== CTHT_0006480 (YAG7-like dimerisation domain-containing protein), Chaetomium thermophilum [G0RYF2] ==

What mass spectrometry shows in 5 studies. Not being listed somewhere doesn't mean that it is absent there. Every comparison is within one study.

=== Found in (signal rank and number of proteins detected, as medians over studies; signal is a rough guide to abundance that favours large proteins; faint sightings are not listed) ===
  cultured cells — no. 580 of 5000 (1 study)
  mycelium — no. 690 of 3700 (1 study)

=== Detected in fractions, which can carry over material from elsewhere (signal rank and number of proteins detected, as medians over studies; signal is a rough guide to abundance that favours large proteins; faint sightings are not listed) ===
  cultured cells, high-molecular-weight SEC fractions — no. 510 of 3000 (1 study)

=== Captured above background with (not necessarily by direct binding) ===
  Naa15 pull-down vs untagged wild-type control — IgG-Sepharose TAP pull-outs from mycelium of Chaetomium thermophilum — 5.4-fold (n=3)
  SND3-TwinStrep/CCDC47-FLAG pull-down vs wild-type control pull-down — anti-FLAG pull-downs from Chaetomium thermophilum membranes — 3.7-fold (n=4)
  SND3-TwinStrep/CCDC47-FLAG pull-down vs wild-type control pull-down, both in the ribosome-pellet fraction — ribosome-pellet fraction of anti-FLAG pull-downs from Chaetomium thermophilum membranes — 4.9-fold (n=4)